**Uncharacterized protein (CHLRE_12g518550v5) in Chlamydomonas reinhardtii**

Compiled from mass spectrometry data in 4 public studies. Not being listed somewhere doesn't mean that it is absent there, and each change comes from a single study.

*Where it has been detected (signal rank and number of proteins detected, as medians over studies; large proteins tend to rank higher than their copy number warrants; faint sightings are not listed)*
* cultured cells  rank 4100 of 8300 (2 studies, 2200 to 6000)

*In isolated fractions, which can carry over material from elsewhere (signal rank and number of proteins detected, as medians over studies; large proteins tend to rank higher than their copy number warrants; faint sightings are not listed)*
* cultured cells, cilia  rank 54 of 820 (1 study)
* cilia  rank 150 of 1100 (1 study)